Protein composition of a detergent lysate of chow-fed mouse liver (1 to 239 of 4070)

Powdered liver from chow-fed mice was homogenised in buffered saline containing 0.1% Triton X-100. The lysate was cleared by high-speed centrifugation and the soluble supernatant analysed directly. This lysate was the input for coatomer pull-down experiments, and it gives a view of the abundant soluble proteins of mouse liver.

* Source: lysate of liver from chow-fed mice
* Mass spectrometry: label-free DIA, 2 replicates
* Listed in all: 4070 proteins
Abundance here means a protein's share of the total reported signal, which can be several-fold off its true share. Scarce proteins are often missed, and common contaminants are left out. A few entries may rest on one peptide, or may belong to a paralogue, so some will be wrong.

Fatty acid-binding protein, liver (Fabp1): 57000 ppm; Albumin (Alb): 32000 ppm; Carbamoyl-phosphate synthase [ammonia], mitochondrial (Cps1): 30000 ppm; Glutathione S-transferase Mu 1 (Gstm1): 22000 ppm; Fructose-bisphosphate aldolase B (Aldob): 20000 ppm; Carbonic anhydrase 3 (Ca3): 20000 ppm; Glutathione S-transferase P 1 (Gstp1): 20000 ppm; Betaine--homocysteine S-methyltransferase 1 (Bhmt): 16000 ppm; Argininosuccinate synthase (Ass1): 14000 ppm; Alcohol dehydrogenase 1 (Adh1): 13000 ppm; D-dopachrome decarboxylase (Ddt): 13000 ppm; Glutathione S-transferase A3 (Gsta3): 13000 ppm; Aldehyde dehydrogenase, mitochondrial (Aldh2): 11000 ppm; Acyl-CoA-binding protein (Dbi): 11000 ppm; Hydroxymethylglutaryl-CoA synthase, mitochondrial (Hmgcs2): 10000 ppm; Sorbitol dehydrogenase (Sord): 10000 ppm; Hba-a1: 10000 ppm; Regucalcin (Rgn): 9800 ppm; Glycine N-methyltransferase (Gnmt): 9500 ppm.
3-ketoacyl-CoA thiolase, mitochondrial (Acaa2): 8600 ppm; Malate dehydrogenase, cytoplasmic (Mdh1): 8500 ppm; 2-iminobutanoate/2-iminopropanoate deaminase (Rida): 8400 ppm; Superoxide dismutase [Cu-Zn] (Sod1): 8300 ppm; Peroxiredoxin-1 (Prdx1): 8300 ppm; Catalase (Cat): 7500 ppm; Elongation factor 1-alpha 1 (Eef1a1): 6700 ppm; Arginase-1 (Arg1): 6600 ppm; Peroxiredoxin-6 (Prdx6): 6200 ppm; Adenosylhomocysteinase (Ahcy): 6100 ppm; Cytosolic 10-formyltetrahydrofolate dehydrogenase (Aldh1l1): 6000 ppm; Ornithine transcarbamylase, mitochondrial (Otc): 5700 ppm; Electron transfer flavoprotein subunit alpha, mitochondrial (Etfa): 5700 ppm; Peptidyl-prolyl cis-trans isomerase A (Ppia): 5600 ppm; Cysteine sulfinic acid decarboxylase (Csad): 5300 ppm; Glutamate dehydrogenase 1, mitochondrial (Glud1): 5100 ppm; Fumarylacetoacetase (Fah): 4900 ppm; Peroxiredoxin-5, mitochondrial (Prdx5): 4900 ppm; Sterol carrier protein 2 (Scp2): 4800 ppm.
10 kDa heat shock protein, mitochondrial (Hspe1): 4600 ppm; Hydroxyacyl-coenzyme A dehydrogenase, mitochondrial (Hadh): 4300 ppm; ATP synthase F(1) complex catalytic subunit beta, mitochondrial (Atp5f1b): 4100 ppm; Macrophage migration inhibitory factor (Mif): 4000 ppm; Indolethylamine N-methyltransferase (Inmt): 4000 ppm; Bifunctional epoxide hydrolase 2 (Ephx2): 3800 ppm; Aspartate aminotransferase, mitochondrial (Got2): 3700 ppm; Electron transfer flavoprotein subunit beta (Etfb): 3700 ppm; Argininosuccinate lyase (Asl): 3600 ppm; Malate dehydrogenase, mitochondrial (Mdh2): 3500 ppm; Heat shock cognate 71 kDa protein (Hspa8): 3500 ppm; Aldehyde dehydrogenase 1A1 (Aldh1a1): 3400 ppm; Carboxylesterase 1D (Ces1d): 3300 ppm; Lactoylglutathione lyase (Glo1): 3300 ppm; L-lactate dehydrogenase A chain (Ldha): 3200 ppm; Pyrethroid hydrolase Ces2a (Ces2a): 3200 ppm; 3-hydroxyanthranilate 3,4-dioxygenase (Haao): 3200 ppm; Estradiol 17 beta-dehydrogenase 5 (Akr1c6): 3200 ppm; Methylmalonate-semialdehyde/malonate-semialdehyde dehydrogenase [acylating], mitochondrial (Aldh6a1): 3200 ppm.
60 kDa heat shock protein, mitochondrial (Hspd1): 3100 ppm; Glutathione peroxidase 1 (Gpx1): 3000 ppm; 4-hydroxyphenylpyruvate dioxygenase (Hpd): 3000 ppm; S-adenosylmethionine synthase isoform type-1 (Mat1a): 2900 ppm; Isocitrate dehydrogenase [NADP] cytoplasmic (Idh1): 2900 ppm; Triosephosphate isomerase (Tpi1): 2800 ppm; Heat shock protein HSP 90-beta (Hsp90ab1): 2800 ppm; Carboxylesterase 3A (Ces3a): 2800 ppm; Protein disulfide-isomerase (P4hb): 2700 ppm; Apolipoprotein A-I (Apoa1): 2700 ppm; Microsomal glutathione S-transferase 1 (Mgst1): 2600 ppm; Phosphoglycerate kinase 1 (Pgk1): 2600 ppm; Triokinase/FMN cyclase (Tkfc): 2500 ppm; Peroxisomal bifunctional enzyme (Ehhadh): 2500 ppm; 3-ketoacyl-CoA thiolase B, peroxisomal (Acaa1b): 2400 ppm; Maleylacetoacetate isomerase (Gstz1): 2300 ppm; Succinate--CoA ligase [ADP/GDP-forming] subunit alpha, mitochondrial (Suclg1): 2300 ppm; Transketolase (Tkt): 2300 ppm; Sulfotransferase 1A1 (Sult1a1): 2300 ppm.
Enoyl-CoA delta isomerase 1, mitochondrial (Eci1): 2300 ppm; Isochorismatase domain-containing protein 2A (Isoc2a): 2200 ppm; Sarcosine dehydrogenase, mitochondrial (Sardh): 2100 ppm; Glutamine synthetase (Glul): 2100 ppm; Endoplasmic reticulum chaperone BiP (Hspa5): 2100 ppm; Ornithine aminotransferase, mitochondrial (Oat): 2000 ppm; Profilin-1 (Pfn1): 2000 ppm; Dimethylglycine dehydrogenase, mitochondrial (Dmgdh): 1900 ppm; Homogentisate 1,2-dioxygenase (Hgd): 1900 ppm; Putative protein-lysine deacylase ABHD14B (Abhd14b): 1900 ppm; Superoxide dismutase [Mn], mitochondrial (Sod2): 1900 ppm; Fatty acid synthase (Fasn): 1900 ppm; Adenylate kinase 2, mitochondrial (Ak2): 1900 ppm; Glutathione S-transferase omega-1 (Gsto1): 1900 ppm; Adenosine 5'-monophosphoramidase HINT1 (Hint1): 1800 ppm; Fumarate hydratase, mitochondrial (Fh): 1800 ppm; Medium-chain specific acyl-CoA dehydrogenase, mitochondrial (Acadm): 1800 ppm; Cytochrome P450 2E1 (Cyp2e1): 1800 ppm; Thiosulfate sulfurtransferase (Tst): 1800 ppm.
Thioredoxin (Txn): 1800 ppm; 2-aminomuconic semialdehyde dehydrogenase (Aldh8a1): 1800 ppm; Nuclear pore complex protein Nup85 (Nup85): 1700 ppm; Medium-chain acyl-CoA ligase ACSF2, mitochondrial (Acsf2): 1700 ppm; Acetyl-CoA acetyltransferase, mitochondrial (Acat1): 1700 ppm; Peroxisomal acyl-coenzyme A oxidase 1 (Acox1): 1700 ppm; Enoyl-CoA hydratase, mitochondrial (Echs1): 1700 ppm; Cytochrome b5 (Cyb5a): 1700 ppm; Calreticulin (Calr): 1700 ppm; Kynurenine--oxoglutarate transaminase 3 (Kyat3): 1700 ppm; Aldo-keto reductase family 1 member A1 (Akr1a1): 1700 ppm; Urocanate hydratase (Uroc1): 1600 ppm; Ethanolamine-phosphate cytidylyltransferase (Pcyt2): 1600 ppm; 5-hydroxyisourate hydrolase (Urah): 1600 ppm; Short-chain specific acyl-CoA dehydrogenase, mitochondrial (Acads): 1600 ppm; Alpha-aminoadipic semialdehyde dehydrogenase (Aldh7a1): 1600 ppm; Delta-1-pyrroline-5-carboxylate dehydrogenase, mitochondrial (Aldh4a1): 1600 ppm; Pterin-4-alpha-carbinolamine dehydratase (Pcbd1): 1500 ppm; Glycine N-acyltransferase (Glyat): 1500 ppm.
Glycerol-3-phosphate dehydrogenase [NAD(+)], cytoplasmic (Gpd1): 1500 ppm; Trifunctional enzyme subunit beta, mitochondrial (Hadhb): 1500 ppm; Stress-70 protein, mitochondrial (Hspa9): 1500 ppm; Dihydropteridine reductase (Qdpr): 1500 ppm; Acyl-coenzyme A synthetase ACSM1, mitochondrial (Acsm1): 1500 ppm; SEC14-like protein 2 (Sec14l2): 1500 ppm; Cytochrome P450 2D10 (Cyp2d10): 1500 ppm; Adenosine kinase (Adk): 1500 ppm; Glutaryl-CoA dehydrogenase, mitochondrial (Gcdh): 1500 ppm; Protein disulfide-isomerase A3 (Pdia3): 1500 ppm; Aconitate hydratase, mitochondrial (Aco2): 1400 ppm; 2,4-dienoyl-CoA reductase [(3E)-enoyl-CoA-producing], mitochondrial (Decr1): 1400 ppm; C-1-tetrahydrofolate synthase, cytoplasmic (Mthfd1): 1400 ppm; Alcohol dehydrogenase class-3 (Adh5): 1400 ppm; S-formylglutathione hydrolase (Esd): 1400 ppm; UTP--glucose-1-phosphate uridylyltransferase (Ugp2): 1400 ppm; Endoplasmin (Hsp90b1): 1400 ppm; Phenylalanine-4-hydroxylase (Pah): 1400 ppm; Cytochrome P450 2D9 (Cyp2d9): 1400 ppm.
Trifunctional enzyme subunit alpha, mitochondrial (Hadha): 1400 ppm; Protein NipSnap homolog 1 (Nipsnap1): 1400 ppm; Phosphoglucomutase-1 (Pgm1): 1400 ppm; Phosphoglycerate mutase 1 (Pgam1): 1400 ppm; Glutathione S-transferase theta-1 (Gstt1): 1400 ppm; Methanethiol oxidase (Selenbp1): 1400 ppm; Protein NDRG2 (Ndrg2): 1300 ppm; Aldo-keto reductase family 1 member D1 (Akr1d1): 1300 ppm; Ketohexokinase (Khk): 1300 ppm; Alpha-aminoadipic semialdehyde synthase, mitochondrial (Aass): 1300 ppm; Glyoxylate reductase/hydroxypyruvate reductase (Grhpr): 1200 ppm; Cytosol aminopeptidase (Lap3): 1200 ppm; Elongation factor 2 (Eef2): 1200 ppm; NADP-dependent malic enzyme (Me1): 1200 ppm; Inorganic pyrophosphatase (Ppa1): 1200 ppm; START domain-containing protein 10 (Stard10): 1200 ppm; Sulfotransferase 2A8 (Sult2a8): 1200 ppm; Succinate--CoA ligase [GDP-forming] subunit beta, mitochondrial (Suclg2): 1200 ppm; Parkinson disease protein 7 homolog (Park7): 1100 ppm.
Carboxylesterase 1F (Ces1f): 1100 ppm; Long-chain specific acyl-CoA dehydrogenase, mitochondrial (Acadl): 1100 ppm; Flavin reductase (NADPH) (Blvrb): 1100 ppm; Aflatoxin B1 aldehyde reductase member 2 (Akr7a2): 1100 ppm; Peroxisomal sarcosine oxidase (Pipox): 1100 ppm; Carnitine O-palmitoyltransferase 2, mitochondrial (Cpt2): 1000 ppm; Glutathione S-transferase A4 (Gsta4): 1000 ppm; Akr1c14: 1000 ppm; Citrate synthase, mitochondrial (Cs): 1000 ppm; Phosphatidylethanolamine-binding protein 1 (Pebp1): 1000 ppm; L-serine dehydratase/L-threonine deaminase (Sds): 1000 ppm; Cystathionine gamma-lyase (Cth): 1000 ppm; Aspartate aminotransferase, cytoplasmic (Got1): 1000 ppm; Peroxisomal coenzyme A diphosphatase NUDT7 (Nudt7): 1000 ppm; Tubulin alpha-4A chain (Tuba4a): 1000 ppm; Formimidoyltransferase-cyclodeaminase (Ftcd): 1000 ppm; Cytochrome c, somatic (Cycs): 980 ppm; 3-hydroxyisobutyrate dehydrogenase, mitochondrial (Hibadh): 980 ppm; Elongation factor Tu, mitochondrial (Tufm): 970 ppm.
Phenazine biosynthesis-like domain-containing protein 1 (Pbld1): 970 ppm; Clustered mitochondria protein homolog (Cluh): 930 ppm; Serine hydrolase BPHL (Bphl): 930 ppm; Long-chain-fatty-acid--CoA ligase 1 (Acsl1): 920 ppm; Aldehyde oxidase 3 (Aox3): 920 ppm; Cathepsin B (Ctsb): 910 ppm; Glutathione S-transferase theta-2 (Gstt2): 890 ppm; Cytochrome P450 3A11 (Cyp3a11): 890 ppm; Dihydrolipoyllysine-residue succinyltransferase component of 2-oxoglutarate dehydrogenase complex, mitochondrial (Dlst): 880 ppm; Adenosine 5'-monophosphoramidase HINT2 (Hint2): 880 ppm; Glycine N-acyltransferase-like protein Keg1 (Keg1): 870 ppm; Fructose-1,6-bisphosphatase 1 (Fbp1): 860 ppm; Carbonyl reductase [NADPH] 1 (Cbr1): 850 ppm; Dihydrolipoyl dehydrogenase, mitochondrial (Dld): 850 ppm; Parathymosin (Ptms): 850 ppm; Catechol O-methyltransferase (Comt): 850 ppm; Succinate--CoA ligase [ADP-forming] subunit beta, mitochondrial (Sucla2): 840 ppm; ADP/ATP translocase 2 (Slc25a5): 840 ppm; Acat3: 840 ppm.
Peroxiredoxin-2 (Prdx2): 820 ppm; GTP:AMP phosphotransferase AK3, mitochondrial (Ak3): 810 ppm; Beta-actin-like protein 2 (Actbl2): 810 ppm; Glycogen phosphorylase, liver form (Pygl): 810 ppm; 14-3-3 protein zeta/delta (Ywhaz): 810 ppm; 4931406C07Rik: 810 ppm; Histidine ammonia-lyase (Hal): 800 ppm; Selenide, water dikinase 2 (Sephs2): 800 ppm; Cytochrome c oxidase subunit 6B1 (Cox6b1): 800 ppm; Thioredoxin-dependent peroxide reductase, mitochondrial (Prdx3): 790 ppm; Transitional endoplasmic reticulum ATPase (Vcp): 780 ppm; 4-aminobutyrate aminotransferase, mitochondrial (Abat): 780 ppm; 2-hydroxyacyl-CoA lyase 1 (Hacl1): 780 ppm; Large ribosomal subunit protein P1 (Rplp1): 770 ppm; Sepiapterin reductase (Spr): 760 ppm; Isovaleryl-CoA dehydrogenase, mitochondrial (Ivd): 750 ppm; Pyruvate kinase PKLR (Pklr): 750 ppm; 4-trimethylaminobutyraldehyde dehydrogenase (Aldh9a1): 740 ppm; Transthyretin (Ttr): 740 ppm.
UDP-glucose 6-dehydrogenase (Ugdh): 730 ppm; Alanine aminotransferase 1 (Gpt): 730 ppm; Mitochondrial peptide methionine sulfoxide reductase (Msra): 730 ppm; Adrenodoxin, mitochondrial (Fdx1): 720 ppm; Endoribonuclease LACTB2 (Lactb2): 720 ppm; Probable imidazolonepropionase (Amdhd1): 720 ppm; Serine hydroxymethyltransferase, mitochondrial (Shmt2): 710 ppm; Mettl7b: 710 ppm; ATP-citrate synthase (Acly): 710 ppm; Microsomal triglyceride transfer protein large subunit (Mttp): 690 ppm; Nicotinate-nucleotide pyrophosphorylase [carboxylating] (Qprt): 680 ppm; Annexin A5 (Anxa5): 680 ppm; Actin, cytoplasmic 2 (Actg1): 680 ppm; UMP-CMP kinase (Cmpk1): 680 ppm; Prosaposin (Psap): 680 ppm; Epoxide hydrolase 1 (Ephx1): 680 ppm; Enoyl-CoA hydratase domain-containing protein 2, mitochondrial (Echdc2): 670 ppm; Cytochrome P450 2D26 (Cyp2d26): 670 ppm; Hydroxymethylglutaryl-CoA lyase, mitochondrial (Hmgcl): 660 ppm.
Flavin-containing monooxygenase 5 (Fmo5): 660 ppm; WASH complex subunit 4 (Washc4): 660 ppm; Copper transport protein ATOX1 (Atox1): 660 ppm; Isocitrate dehydrogenase [NADP], mitochondrial (Idh2): 660 ppm; Apolipoprotein A-II (Apoa2): 650 ppm; Heat shock protein HSP 90-alpha (Hsp90aa1): 650 ppm; Persulfide dioxygenase ETHE1, mitochondrial (Ethe1): 650 ppm; 3-hydroxyacyl-CoA dehydrogenase type-2 (Hsd17b10): 650 ppm; Phenazine biosynthesis-like domain-containing protein 2 (Pbld2): 640 ppm; Very long-chain specific acyl-CoA dehydrogenase, mitochondrial (Acadvl): 640 ppm; Peroxisomal multifunctional enzyme type 2 (Hsd17b4): 640 ppm.

Hepatocyte proteins lead the list: liver fatty acid-binding protein, albumin, and the urea cycle enzymes Cps1, Ass1, Arg1, Otc and Asl, along with glutathione S-transferases and one-carbon enzymes such as Bhmt and Gnmt. Hemoglobin alpha comes from blood retained in the tissue. Because only the detergent-soluble supernatant was kept, insoluble structural and chromatin proteins are likely under-represented.